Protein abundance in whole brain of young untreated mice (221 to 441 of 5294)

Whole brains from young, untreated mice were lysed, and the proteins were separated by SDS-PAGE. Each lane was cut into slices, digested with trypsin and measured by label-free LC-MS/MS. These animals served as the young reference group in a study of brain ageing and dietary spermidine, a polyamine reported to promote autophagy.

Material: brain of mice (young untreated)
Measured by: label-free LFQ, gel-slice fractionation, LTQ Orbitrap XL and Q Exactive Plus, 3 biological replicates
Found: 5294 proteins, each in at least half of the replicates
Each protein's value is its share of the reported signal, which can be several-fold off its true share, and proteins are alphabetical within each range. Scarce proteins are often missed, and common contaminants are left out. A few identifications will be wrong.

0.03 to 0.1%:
gene name	protein id	description
Aak1	Q3UHJ0	AP2-associated protein kinase 1
Aars1	Q8BGQ7	Alanine--tRNA ligase, cytoplasmic
Acsl6	Q91WC3	Long-chain-fatty-acid--CoA ligase 6
Actr1b	Q8R5C5	Beta-centractin
Actr2	P61161	Actin-related protein 2
Actr3	Q99JY9	Actin-related protein 3
Add2	Q9QYB8	Beta-adducin
Agl	F8VPN4	Glycogen debranching enzyme
Ak1	Q9R0Y5	Adenylate kinase isoenzyme 1
Akap5	D3YVF0	A-kinase anchor protein 5
Akr1a1	Q9JII6	Aldo-keto reductase family 1 member A1
Alcam	Q61490	CD166 antigen
Aldh2	P47738	Aldehyde dehydrogenase, mitochondrial
Aldh5a1	Q8BWF0	Succinate-semialdehyde dehydrogenase, mitochondrial
Anxa5	P48036	Annexin A5
Ap2s1	P62743	AP-2 complex subunit sigma
Ap3d1	O54774	AP-3 complex subunit delta-1
Apoa1	Q00623	Apolipoprotein A-I
Apoe	P08226	Apolipoprotein E
Arfgef2	A2A5R2	Brefeldin A-inhibited guanine nucleotide-exchange protein 2
Arpc1a	Q9R0Q6	Actin-related protein 2/3 complex subunit 1A
Arpc2	Q9CVB6	Actin-related protein 2/3 complex subunit 2
Arpc3	Q9JM76	Actin-related protein 2/3 complex subunit 3
Arpc4	P59999	Actin-related protein 2/3 complex subunit 4
Asrgl1	Q8C0M9	Isoaspartyl peptidase/L-asparaginase
Atp1b2	P14231	Sodium/potassium-transporting ATPase subunit beta-2
Atp2b3	Q0VF55	Calcium-transporting ATPase
Atp2b4	Q6Q477	Plasma membrane calcium-transporting ATPase 4
Atp5f1c	Q91VR2	ATP synthase F(1) complex subunit gamma, mitochondrial
Atp5mg	Q9CPQ8	ATP synthase F(0) complex subunit g, mitochondrial
Atp5pb	Q9CQQ7	ATP synthase peripheral stalk subunit b, mitochondrial
Atp5pd	Q9DCX2	ATP synthase peripheral stalk subunit d, mitochondrial
Atp6v0d1	P51863	V-type proton ATPase subunit d 1
Atp6v1c1	Q9Z1G3	V-type proton ATPase subunit C 1
Atp6v1d	P57746	V-type proton ATPase subunit D
Atp6v1f	Q9D1K2	V-type proton ATPase subunit F
Bcan	Q61361	Brevican core protein
Bin1	O08539	Myc box-dependent-interacting protein 1
Bsn	O88737	Protein bassoon
Cacna2d1	O08532	Voltage-dependent calcium channel subunit alpha-2/delta-1
Cadm3	Q99N28	Cell adhesion molecule 3
Calb2	Q08331	Calretinin
Calr	P14211	Calreticulin
Camkv	Q3UHL1	CaM kinase-like vesicle-associated protein
Cap2	Q9CYT6	Adenylyl cyclase-associated protein 2
Capza2	P47754	F-actin-capping protein subunit alpha-2
Caskin1	Q6P9K8	Caskin-1
Cbr1	P48758	Carbonyl reductase [NADPH] 1
Cct2	P80314	T-complex protein 1 subunit beta
Cct3	P80318	T-complex protein 1 subunit gamma
Cct4	P80315	T-complex protein 1 subunit delta
Cct5	P80316	T-complex protein 1 subunit epsilon
Cct6a	P80317	T-complex protein 1 subunit zeta
Cct7	P80313	T-complex protein 1 subunit eta
Cct8	P42932	T-complex protein 1 subunit theta
Ckap5	A2AGT5	Cytoskeleton-associated protein 5
Clasp2	Q8BRT1	CLIP-associating protein 2
Clip1	Q922J3	CAP-Gly domain-containing linker protein 1
Clip2	Q9Z0H8	CAP-Gly domain-containing linker protein 2
Cmpk1	Q9DBP5	UMP-CMP kinase
Coro1a	O89053	Coronin-1A
Cox4i1	P19783	Cytochrome c oxidase subunit 4 isoform 1, mitochondrial
Cplx2	P84086	Complexin-2
Cracdl	E9Q3M9	Capping protein inhibiting regulator of actin like
Cryab	P23927	Alpha-crystallin B chain
Cse1l	Q9ERK4	Exportin-2
Ctnna2	Q61301	Catenin alpha-2
Ctnnb1	Q02248	Catenin beta-1
Cul3	Q9JLV5	Cullin-3
Cyrib	Q921M7	CYFIP-related Rac1 interactor B
Dbi	P31786	Acyl-CoA-binding protein
Dclk1	Q9JLM8	Serine/threonine-protein kinase DCLK1
Ddah1	Q9CWS0	N(G),N(G)-dimethylarginine dimethylaminohydrolase 1
Ddx1	Q91VR5	ATP-dependent RNA helicase DDX1
Dnajc5	P60904	DnaJ homolog subfamily C member 5
Dnajc6	Q80TZ3	Auxilin
Dnm2	P39054	Dynamin-2
Dpp6	Q9Z218	A-type potassium channel modulatory protein DPP6
Dpysl3	Q62188	Dihydropyrimidinase-related protein 3
Dpysl4	O35098	Dihydropyrimidinase-related protein 4
Dynll2	Q9D0M5	Dynein light chain 2, cytoplasmic
Eea1	Q8BL66	Early endosome antigen 1
Eef1g	Q9D8N0	Elongation factor 1-gamma
Efhd2	Q9D8Y0	EF-hand domain-containing protein D2
Ehd3	Q9QXY6	EH domain-containing protein 3
Eif3a	P23116	Eukaryotic translation initiation factor 3 subunit A
Eif4a1	P60843	Eukaryotic initiation factor 4A-I
Epb41l2	O70318	Band 4.1-like protein 2
Eprs1	Q8CGC7	Bifunctional glutamate/proline--tRNA ligase
Ezr	P26040	Ezrin
Fabp3	P11404	Fatty acid-binding protein, heart
Fkbp1a	P26883	Peptidyl-prolyl cis-trans isomerase FKBP1A
Fth1	P09528	Ferritin heavy chain
Ganab	Q8BHN3	Neutral alpha-glucosidase AB
Gatd3	Q9D172	Glutamine amidotransferase-like class 1 domain-containing protein 3, mitochondrial
Gda	Q9R111	Guanine deaminase
Glo1	Q9CPU0	Lactoylglutathione lyase
Gm20425	E9Q035	
Gnb2	P62880	Guanine nucleotide-binding protein G(I)/G(S)/G(T) subunit beta-2
Hadha	Q8BMS1	Trifunctional enzyme subunit alpha, mitochondrial
Hmgb1	P63158	High mobility group protein B1
Hpca	P84075	Neuron-specific calcium-binding protein hippocalcin
Hprt1	P00493	Hypoxanthine-guanine phosphoribosyltransferase
Hyou1	Q9JKR6	Hypoxia up-regulated protein 1
Iars2	Q8BIJ6	Isoleucine--tRNA ligase, mitochondrial
Igsf8	Q8R366	Immunoglobulin superfamily member 8
Immt	Q8CAQ8	MICOS complex subunit Mic60
Impa1	O55023	Inositol monophosphatase 1
Ipo5	Q8BKC5	Importin-5
Kiaa1671	Q8BRV5	Uncharacterized protein KIAA1671
Kif21a	Q9QXL2	Kinesin-like protein KIF21A
L1cam	P11627	Neural cell adhesion molecule L1
Lonp1	Q8CGK3	Lon protease homolog, mitochondrial
Lrp1	Q91ZX7	Prolow-density lipoprotein receptor-related protein 1
Lrpprc	Q6PB66	Leucine-rich PPR motif-containing protein, mitochondrial
Macf1	Q9QXZ0	Microtubule-actin cross-linking factor 1, isoforms 1/2/3/4
Map2k1	P31938	Dual specificity mitogen-activated protein kinase kinase 1
Map4	P27546	Microtubule-associated protein 4
Mapk1	P63085	Mitogen-activated protein kinase 1
Marcks	P26645	Myristoylated alanine-rich C-kinase substrate
Mif	P34884	Macrophage migration inhibitory factor
Mtco2	P00405	Cytochrome c oxidase subunit 2
Mtor	Q9JLN9	Serine/threonine-protein kinase mTOR
Myh9	Q8VDD5	Myosin-9
Myo18a	Q9JMH9	Unconventional myosin-XVIIIa
Napb	P28663	Beta-soluble NSF attachment protein
Nbea	Q9EPN1	Neurobeachin
Ncan	P55066	Neurocan core protein
Ndrg2	Q9QYG0	Protein NDRG2
Ndufa4	Q62425	Cytochrome c oxidase subunit NDUFA4
Ndufs1	Q91VD9	NADH-ubiquinone oxidoreductase 75 kDa subunit, mitochondrial
Nptn	P97300	Neuroplastin
Ogdhl	E9Q7L0	2-oxoglutarate dehydrogenase-like, mitochondrial
Ogt	Q8CGY8	UDP-N-acetylglucosamine--peptide N-acetylglucosaminyltransferase 110 kDa subunit
Otub1	Q7TQI3	Ubiquitin thioesterase OTUB1
Oxct1	Q9D0K2	Succinyl-CoA:3-ketoacid coenzyme A transferase 1, mitochondrial
Pabpc1	P29341	Polyadenylate-binding protein 1
Pacs1	Q8K212	Phosphofurin acidic cluster sorting protein 1
Pafah1b1	P63005	Platelet-activating factor acetylhydrolase IB subunit beta
Pak1	O88643	Serine/threonine-protein kinase PAK 1
Park7	Q99LX0	Parkinson disease protein 7 homolog
Pcmt1	P23506	Protein-L-isoaspartate(D-aspartate) O-methyltransferase
Pcsk1n	Q9QXV0	ProSAAS
Pdcd6ip	Q9WU78	Programmed cell death 6-interacting protein
Pde2a	Q922S4	cGMP-dependent 3',5'-cyclic phosphodiesterase
Pdha1	P35486	Pyruvate dehydrogenase E1 component subunit alpha, somatic form, mitochondrial
Pdia3	P27773	Protein disulfide-isomerase A3
Pfkl	P12382	ATP-dependent 6-phosphofructokinase, liver type
Pfn1	P62962	Profilin-1
Pfn2	Q9JJV2	Profilin-2
Pgm1	Q9D0F9	Phosphoglucomutase-1
Pgm2l1	Q8CAA7	Glucose 1,6-bisphosphate synthase
Phyhipl	Q8BGT8	Phytanoyl-CoA hydroxylase-interacting protein-like
Pi4ka	E9Q3L2	Phosphatidylinositol 4-kinase alpha
Pip5k1c	O70161	Phosphatidylinositol 4-phosphate 5-kinase type-1 gamma
Pitpna	P53810	Phosphatidylinositol transfer protein alpha isoform
Plec	Q9QXS1	Plectin
Ppfia3	P60469	Liprin-alpha-3
Prdx3	P20108	Thioredoxin-dependent peroxide reductase, mitochondrial
Prkaca	P05132	cAMP-dependent protein kinase catalytic subunit alpha
Prkar2b	P31324	cAMP-dependent protein kinase type II-beta regulatory subunit
Prkcb	P68404	Protein kinase C beta type
Prkcg	P63318	Protein kinase C gamma type
Psat1	Q99K85	Phosphoserine aminotransferase
Psma7	Q9Z2U0	Proteasome subunit alpha type-7
Psmd2	Q8VDM4	26S proteasome non-ATPase regulatory subunit 2
Pygm	Q9WUB3	Glycogen phosphorylase, muscle form
Qdpr	Q8BVI4	Dihydropteridine reductase
Rab10	P61027	Ras-related protein Rab-10
Rab11b/Rab11a	P46638	Ras-related protein Rab-11B
Rab14	Q91V41	Ras-related protein Rab-14
Rab1a	P62821	Ras-related protein Rab-1A
Rab2a	P53994	Ras-related protein Rab-2A
Rab6b	P61294	Ras-related protein Rab-6B
Rab7a	P51150	Ras-related protein Rab-7a
Rac1	P63001	Ras-related C3 botulinum toxin substrate 1
Ran	P62827	GTP-binding nuclear protein Ran
Rap1gds1	E9Q912	Rap1 GTPase-GDP dissociation stimulator 1
Rasal1	Q9Z268	RasGAP-activating-like protein 1
Relch	Q148V7	RAB11-binding protein RELCH
Rph3a	P47708	Rabphilin-3A
Ryr2	E9Q401	Ryanodine receptor 2
Sbf1	Q6ZPE2	Myotubularin-related protein 5
Scamp1	Q8K021	Secretory carrier-associated membrane protein 1
Sdha	Q8K2B3	Succinate dehydrogenase [ubiquinone] flavoprotein subunit, mitochondrial
Sec31a	Q3UPL0	Protein transport protein Sec31A
Septin3	Q9Z1S5	Neuronal-specific septin-3
Septin6	Q9R1T4	Septin-6
Septin8	Q8CHH9	Septin-8
Sfpq	Q8VIJ6	Splicing factor, proline- and glutamine-rich
Sirpa	P97797	Tyrosine-protein phosphatase non-receptor type substrate 1
Sirt2	Q8VDQ8	NAD-dependent protein deacetylase sirtuin-2
Slc17a7	Q3TXX4	Vesicular glutamate transporter 1
Slc25a5	P51881	ADP/ATP translocase 2
Slc2a3	P32037	Solute carrier family 2, facilitated glucose transporter member 3
Slc4a4	O88343	Electrogenic sodium bicarbonate cotransporter 1
Slc6a1	P31648	Sodium- and chloride-dependent GABA transporter 1
Slc6a11	P31650	Sodium- and chloride-dependent GABA transporter 3
Slc8a2	Q8K596	Sodium/calcium exchanger 2
Srcin1	Q9QWI6	SRC kinase signaling inhibitor 1
Stmn1	P54227	Stathmin
Sucla2	Q9Z2I9	Succinate--CoA ligase [ADP-forming] subunit beta, mitochondrial
Suclg1	Q9WUM5	Succinate--CoA ligase [ADP/GDP-forming] subunit alpha, mitochondrial
Sv2b	Q8BG39	Synaptic vesicle glycoprotein 2B
Syngr3	Q8R191	Synaptogyrin-3
Tagln3	Q9R1Q8	Transgelin-3
Tcp1	P11983	T-complex protein 1 subunit alpha
Tpm3-rs7	D3Z2H9	Tropomyosin 3, related sequence 7
Tpp2	Q64514	Tripeptidyl-peptidase 2
Tpt1	P63028	Translationally-controlled tumor protein
Ube2o	Q6ZPJ3	(E3-independent) E2 ubiquitin-conjugating enzyme UBE2O
Ube2v1	Q9CZY3	Ubiquitin-conjugating enzyme E2 variant 1
Uqcrc2	Q9DB77	Cytochrome b-c1 complex subunit 2, mitochondrial
Usp9x	P70398	Ubiquitin carboxyl-terminal hydrolase 9X
Vars1	Q9Z1Q9	Valine--tRNA ligase
Vdac1	Q60932	Non-selective voltage-gated ion channel VDAC1
Vps35	Q9EQH3	Vacuolar protein sorting-associated protein 35
Vsnl1	P62761	Visinin-like protein 1
Wasf1	Q8R5H6	Actin-binding protein WASF1
Wdr7	Q920I9	WD repeat-containing protein 7
Ywhaq	P68254	14-3-3 protein theta